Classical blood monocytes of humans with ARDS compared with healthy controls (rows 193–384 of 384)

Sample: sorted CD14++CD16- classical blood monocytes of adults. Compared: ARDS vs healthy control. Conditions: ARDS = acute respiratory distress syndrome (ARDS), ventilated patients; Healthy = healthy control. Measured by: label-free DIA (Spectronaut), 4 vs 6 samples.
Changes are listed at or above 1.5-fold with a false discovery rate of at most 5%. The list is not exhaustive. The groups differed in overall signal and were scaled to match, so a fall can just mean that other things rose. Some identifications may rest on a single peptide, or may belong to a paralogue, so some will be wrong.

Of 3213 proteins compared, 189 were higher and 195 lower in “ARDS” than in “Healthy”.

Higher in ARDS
Gene name	Description	Factor	Consistent replicates
HSD17B4	Peroxisomal multifunctional enzyme type 2	2.7-fold	4/4
TFAM	Transcription factor A, mitochondrial	2.7-fold	4/4
HYOU1	Hypoxia up-regulated protein 1	2.7-fold	4/4
ERO1A	ERO1-like protein alpha	2.6-fold	4/4
ME2	NAD-dependent malic enzyme, mitochondrial	2.6-fold	4/4
CD58	Lymphocyte function-associated antigen 3	2.6-fold	4/4
ERP44	Endoplasmic reticulum resident protein 44	2.6-fold	4/4
STIM1	Stromal interaction molecule 1	2.6-fold	4/4
MRPL49	Large ribosomal subunit protein mL49	2.6-fold	4/4
TSPO	Translocator protein	2.6-fold	4/4
HSP90B1	Endoplasmin	2.6-fold	4/4
PDIA4	Protein disulfide-isomerase A4	2.5-fold	4/4
HSPA5	Endoplasmic reticulum chaperone BiP	2.5-fold	4/4
NUP210	Nuclear pore membrane glycoprotein 210	2.5-fold	4/4
STT3A	Dolichyl-diphosphooligosaccharide--protein glycosyltransferase subunit STT3A	2.5-fold	4/4
MLEC	Malectin	2.5-fold	4/4
SSR1	Translocon-associated protein subunit alpha	2.5-fold	4/4
VDAC1	Non-selective voltage-gated ion channel VDAC1	2.5-fold	4/4
VDAC3	Non-selective voltage-gated ion channel VDAC3	2.4-fold	4/4
TMED9	Transmembrane emp24 domain-containing protein 9	2.4-fold	4/4
ESYT2	Extended synaptotagmin-2	2.4-fold	4/4
GNB4	Guanine nucleotide-binding protein subunit beta-4	2.4-fold	4/4
ACAD9	Complex I assembly factor ACAD9, mitochondrial	2.4-fold	4/4
STT3B	Dolichyl-diphosphooligosaccharide--protein glycosyltransferase subunit STT3B	2.4-fold	4/4
TRIM22	E3 ubiquitin-protein ligase TRIM22	2.4-fold	4/4
ECH1	Delta(3,5)-Delta(2,4)-dienoyl-CoA isomerase, mitochondrial	2.3-fold	4/4
TM9SF4	Transmembrane 9 superfamily member 4	2.3-fold	4/4
ATAD3A	ATPase family AAA domain-containing protein 3A	2.3-fold	4/4
LAMP1	Lysosome-associated membrane glycoprotein 1	2.3-fold	4/4
ATP5PB	ATP synthase peripheral stalk subunit b, mitochondrial	2.2-fold	4/4
PECAM1	Platelet endothelial cell adhesion molecule	2.2-fold	4/4
TCERG1	Transcription elongation regulator 1	2.2-fold	4/4
P4HB	Protein disulfide-isomerase	2.2-fold	4/4
COX5B	Cytochrome c oxidase subunit 5B, mitochondrial	2.2-fold	4/4
USP39	Ubiquitin carboxyl-terminal hydrolase 39	2.2-fold	4/4
SLC25A24	Mitochondrial adenyl nucleotide antiporter SLC25A24	2.2-fold	4/4
SLC25A5	ADP/ATP translocase 2	2.1-fold	4/4
NDUFA2	NADH dehydrogenase [ubiquinone] 1 alpha subcomplex subunit 2	2.1-fold	4/4
RPN1	Dolichyl-diphosphooligosaccharide--protein glycosyltransferase subunit 1	2.1-fold	4/4
PRDX3	Thioredoxin-dependent peroxide reductase, mitochondrial	2.1-fold	4/4
TPR	Nucleoprotein TPR	2.1-fold	4/4
PDIA3	Protein disulfide-isomerase A3	2.1-fold	4/4
LMAN2	Vesicular integral-membrane protein VIP36	2.1-fold	4/4
SUN2	SUN domain-containing protein 2	2.1-fold	4/4
SMARCA5	SWI/SNF-related matrix-associated actin-dependent regulator of chromatin subfamily A member 5	2.1-fold	4/4
ERP29	Endoplasmic reticulum resident protein 29	2.1-fold	4/4
SLC25A6	ADP/ATP translocase 3	2.1-fold	4/4
CANX	Calnexin	2.1-fold	4/4
SCP2	Sterol carrier protein 2	2-fold	4/4
NPC2	NPC intracellular cholesterol transporter 2	2-fold	4/4
FKBP5	Peptidyl-prolyl cis-trans isomerase FKBP5	2-fold	4/4
SMCHD1	Structural maintenance of chromosomes flexible hinge domain-containing protein 1	2-fold	4/4
ARSB	Arylsulfatase B	2-fold	4/4
NUMA1	Nuclear mitotic apparatus protein 1	2-fold	4/4
GGH	Gamma-glutamyl hydrolase	2-fold	4/4
MPDU1	Mannose-P-dolichol utilization defect 1 protein	2-fold	4/4
LMAN1	Protein ERGIC-53	2-fold	4/4
STAT3	Signal transducer and activator of transcription 3	2-fold	4/4
ITGB1	Integrin beta-1	2-fold	4/4
DECR1	2,4-dienoyl-CoA reductase [(3E)-enoyl-CoA-producing], mitochondrial	2-fold	4/4
COX4I1	Cytochrome c oxidase subunit 4 isoform 1, mitochondrial	2-fold	4/4
PRPF40A	Pre-mRNA-processing factor 40 homolog A	2-fold	4/4
ACADVL	Very long-chain specific acyl-CoA dehydrogenase, mitochondrial	2-fold	4/4
SACM1L	Phosphatidylinositol-3-phosphatase SAC1	2-fold	4/4
UQCRC1	Cytochrome b-c1 complex subunit 1, mitochondrial	2-fold	4/4
B2M	Beta-2-microglobulin	2-fold	4/4
SPCS3	Signal peptidase complex subunit 3	2-fold	4/4
TMX1	Thioredoxin-related transmembrane protein 1	2-fold	4/4
OGDH	2-oxoglutarate dehydrogenase complex component E1	2-fold	4/4
SRPRA	Signal recognition particle receptor subunit alpha	2-fold	4/4
DDOST	Dolichyl-diphosphooligosaccharide--protein glycosyltransferase 48 kDa subunit	1.9-fold	4/4
NDUFS2	NADH dehydrogenase [ubiquinone] iron-sulfur protein 2, mitochondrial	1.9-fold	4/4
HSPD1	60 kDa heat shock protein, mitochondrial	1.9-fold	4/4
DDB1	DNA damage-binding protein 1	1.9-fold	4/4
ATP5F1D	ATP synthase F(1) complex subunit delta, mitochondrial	1.9-fold	4/4
RNPS1	RNA-binding protein with serine-rich domain 1	1.9-fold	4/4
BCAP31	B-cell receptor-associated protein 31	1.9-fold	4/4
PRKCSH	Glucosidase 2 subunit beta	1.8-fold	4/4
CKAP4	Cytoskeleton-associated protein 4	1.8-fold	4/4
UQCRQ	Cytochrome b-c1 complex subunit 8	1.7-fold	4/4
RAB6A	Ras-related protein Rab-6A	1.7-fold	4/4
SMC1A	Structural maintenance of chromosomes protein 1A	1.7-fold	4/4
DHX15	ATP-dependent RNA helicase DHX15	1.7-fold	4/4
NDUFS1	NADH-ubiquinone oxidoreductase 75 kDa subunit, mitochondrial	1.7-fold	4/4
ATP5PD	ATP synthase peripheral stalk subunit d, mitochondrial	1.7-fold	4/4
LMNB2	Lamin-B2	1.6-fold	4/4
NONO	Non-POU domain-containing octamer-binding protein	1.6-fold	4/4
DLST	Dihydrolipoyllysine-residue succinyltransferase component of 2-oxoglutarate dehydrogenase complex, mitochondrial	1.6-fold	4/4
IDH2	Isocitrate dehydrogenase [NADP], mitochondrial	1.6-fold	4/4
UBB/UBC/RPS27A/…	Polyubiquitin-B	1.6-fold	4/4
NPM1	Nucleophosmin	1.6-fold	4/4
PHB2	Prohibitin-2	1.5-fold	4/4
SF3B3	Splicing factor 3B subunit 3	1.5-fold	4/4

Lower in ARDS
Gene	Name	Factor	Consistent replicates
GSPT1	Eukaryotic peptide chain release factor GTP-binding subunit ERF3A	2.4-fold	3/3
MOB3A	MOB kinase activator 3A	2.4-fold	4/4
PRKAR1A	cAMP-dependent protein kinase type I-alpha regulatory subunit	2.4-fold	4/4
MEFV	Pyrin	2.4-fold	4/4
NCF1	Neutrophil cytosol factor 1	2.4-fold	4/4
KCTD12	BTB/POZ domain-containing protein KCTD12	2.4-fold	4/4
MAP1S	Microtubule-associated protein 1S	2.4-fold	4/4
ADSS2	Adenylosuccinate synthetase isozyme 2	2.4-fold	4/4
PCNP	PEST proteolytic signal-containing nuclear protein	2.4-fold	4/4
EIF1	Eukaryotic translation initiation factor 1	2.3-fold	4/4
PRAM1	PML-RARA-regulated adapter molecule 1	2.3-fold	4/4
RPL9	Large ribosomal subunit protein uL6	2.3-fold	4/4
GAPDH	Glyceraldehyde-3-phosphate dehydrogenase	2.3-fold	4/4
MICAL1	[F-actin]-monooxygenase MICAL1	2.3-fold	4/4
SNX2	Sorting nexin-2	2.3-fold	4/4
RPS28	Small ribosomal subunit protein eS28	2.3-fold	4/4
ARHGAP17	Rho GTPase-activating protein 17	2.2-fold	3/3
ATP6V1A	V-type proton ATPase catalytic subunit A	2.2-fold	4/4
S100A4	Protein S100-A4	2.2-fold	4/4
ADSL	Adenylosuccinate lyase	2.2-fold	4/4
S100A6	Protein S100-A6	2.2-fold	4/4
SH3BP1	SH3 domain-binding protein 1	2.2-fold	4/4
GALK1	Galactokinase	2.2-fold	4/4
NACA	Nascent polypeptide-associated complex subunit alpha, muscle-specific form	2.2-fold	4/4
MARS1	Methionine--tRNA ligase, cytoplasmic	2.2-fold	4/4
CPPED1	Serine/threonine-protein phosphatase CPPED1	2.1-fold	4/4
CDC42	Cell division control protein 42 homolog	2.1-fold	4/4
UBA7	Ubiquitin-like modifier-activating enzyme 7	2.1-fold	4/4
OSTF1	Osteoclast-stimulating factor 1	2.1-fold	4/4
GLTP	Glycolipid transfer protein	2.1-fold	4/4
MYO1G	Unconventional myosin-Ig	2.1-fold	4/4
ARHGAP27	Rho GTPase-activating protein 27	2.1-fold	4/4
PSMC6	26S proteasome regulatory subunit 10B	2.1-fold	4/4
SORD	Sorbitol dehydrogenase	2.1-fold	3/3
PSMC1	26S proteasome regulatory subunit 4	2.1-fold	4/4
CHMP4B	Charged multivesicular body protein 4b	2.1-fold	4/4
RPS12	Small ribosomal subunit protein eS12	2.1-fold	4/4
PGM2	Phosphopentomutase	2.1-fold	4/4
NARS1	Asparagine--tRNA ligase, cytoplasmic	2.1-fold	4/4
PRMT5	Protein arginine N-methyltransferase 5	2.1-fold	4/4
RPL27A	Large ribosomal subunit protein uL15	2.1-fold	4/4
MAPKAPK3	MAP kinase-activated protein kinase 3	2.1-fold	4/4
LTA4H	Leukotriene A-4 hydrolase	2.1-fold	4/4
UFM1	Ubiquitin-fold modifier 1	2.1-fold	4/4
EIF5A	Eukaryotic translation initiation factor 5A-1	2-fold	4/4
RPS11	Small ribosomal subunit protein uS17	2-fold	4/4
PYGL	Glycogen phosphorylase, liver form	2-fold	4/4
NBEAL2	Neurobeachin-like protein 2	2-fold	4/4
HEBP1	Heme-binding protein 1	2-fold	4/4
PFKL	ATP-dependent 6-phosphofructokinase, liver type	2-fold	4/4
PTK2B	Protein-tyrosine kinase 2-beta	2-fold	4/4
PDCD6IP	Programmed cell death 6-interacting protein	2-fold	4/4
RPL19	Large ribosomal subunit protein eL19	2-fold	4/4
RPS19	Small ribosomal subunit protein eS19	2-fold	4/4
ANP32E	Acidic leucine-rich nuclear phosphoprotein 32 family member E	2-fold	4/4
WASHC2A	WASH complex subunit 2A	2-fold	4/4
RPS6	Small ribosomal subunit protein eS6	2-fold	4/4
NCF2	Neutrophil cytosol factor 2	2-fold	4/4
RPL31	Large ribosomal subunit protein eL31	2-fold	4/4
VPS4B	Vacuolar protein sorting-associated protein 4B	2-fold	4/4
DBNL	Drebrin-like protein	1.9-fold	4/4
ECHDC1	Ethylmalonyl-CoA decarboxylase	1.9-fold	4/4
TNFAIP2	Tumor necrosis factor alpha-induced protein 2	1.9-fold	4/4
STAT5A	Signal transducer and activator of transcription 5A	1.9-fold	4/4
RPL11	Large ribosomal subunit protein uL5	1.9-fold	4/4
SERPINB8	Serpin B8	1.9-fold	4/4
STK38	Serine/threonine-protein kinase 38	1.9-fold	4/4
AIMP1	Aminoacyl tRNA synthase complex-interacting multifunctional protein 1	1.9-fold	4/4
PLCG2	1-phosphatidylinositol 4,5-bisphosphate phosphodiesterase gamma-2	1.9-fold	4/4
SYK	Tyrosine-protein kinase SYK	1.9-fold	4/4
PPP1R9B	Neurabin-2	1.9-fold	4/4
MYO1F	Unconventional myosin-If	1.8-fold	4/4
RPL18	Large ribosomal subunit protein eL18	1.8-fold	4/4
PAK2	Serine/threonine-protein kinase PAK 2	1.8-fold	4/4
DYNC1I2	Cytoplasmic dynein 1 intermediate chain 2	1.8-fold	4/4
PSMC5	26S proteasome regulatory subunit 8	1.8-fold	4/4
USP5	Ubiquitin carboxyl-terminal hydrolase 5	1.8-fold	4/4
CAPN2	Calpain-2 catalytic subunit	1.7-fold	4/4
SARNP	SAP domain-containing ribonucleoprotein	1.7-fold	4/4
MAT2A	S-adenosylmethionine synthase isoform type-2	1.7-fold	4/4
EIF3C	Eukaryotic translation initiation factor 3 subunit C	1.7-fold	4/4
APOBR	Apolipoprotein B receptor	1.7-fold	4/4
ETHE1	Persulfide dioxygenase ETHE1, mitochondrial	1.7-fold	4/4
RPL10A	Large ribosomal subunit protein uL1	1.7-fold	4/4
DYNC1H1	Cytoplasmic dynein 1 heavy chain 1	1.7-fold	4/4
ATP6V1B2	V-type proton ATPase subunit B, brain isoform	1.6-fold	4/4
ARHGAP45	Rho GTPase-activating protein 45	1.6-fold	4/4
ACTR3	Actin-related protein 3	1.6-fold	4/4
WDR1	WD repeat-containing protein 1	1.6-fold	4/4
CCT3	T-complex protein 1 subunit gamma	1.6-fold	4/4
ARHGAP4	Rho GTPase-activating protein 4	1.6-fold	4/4
TWF2	Twinfilin-2	1.6-fold	4/4
UBE2L3	Ubiquitin-conjugating enzyme E2 L3	1.6-fold	4/4
FARSA	Phenylalanine--tRNA ligase alpha subunit	1.6-fold	4/4
CFL1	Cofilin-1	1.6-fold	4/4
NHERF1	Na(+)/H(+) exchange regulatory cofactor NHE-RF1	1.5-fold	4/4
MTHFD1	C-1-tetrahydrofolate synthase, cytoplasmic	1.5-fold	4/4
HNRNPA0	Heterogeneous nuclear ribonucleoprotein A0	1.5-fold	4/4
AHCY	Adenosylhomocysteinase	1.5-fold	4/4